# FA 14:2

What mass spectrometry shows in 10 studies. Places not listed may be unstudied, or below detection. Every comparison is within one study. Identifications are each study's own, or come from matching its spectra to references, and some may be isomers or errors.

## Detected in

- blood serum (Homo sapiens); 3 studies
- blood serum (Mus musculus); 2 studies
- blood serum (Homo sapiens with Plasmodium falciparum); 1 study
- blood plasma (Homo sapiens); 1 study
- epididymal adipose tissue (Mus musculus); 1 study
- cerebral cortex (Mus musculus); 1 study
- liver (Mus musculus); 1 study
- skeletal muscle (Mus musculus); 1 study
- blood plasma (Mus musculus); 1 study
- extensor digitorum longus muscle (Mus musculus); 1 study
- soleus muscle (Mus musculus); 1 study
- blood plasma (Rattus norvegicus); 1 study
- hippocampus (Rattus norvegicus); 1 study
- gastrocnemius muscle (Rattus norvegicus); 1 study
- lung (Rattus norvegicus); 1 study
- liver (Rattus norvegicus); 1 study
- brown adipose tissue (Rattus norvegicus); 1 study
- white adipose tissue (Rattus norvegicus); 1 study
- kidney (Rattus norvegicus); 1 study
- heart (Rattus norvegicus); 1 study

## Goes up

- high-fat diet vs normal diet — serum of 6-week-old female CB-17 SCID mice — 1.7× (n=5)

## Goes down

- aged (112 weeks) vs young (8 weeks) — cerebral cortex of male C57BL/6J mice — 2× (n=5)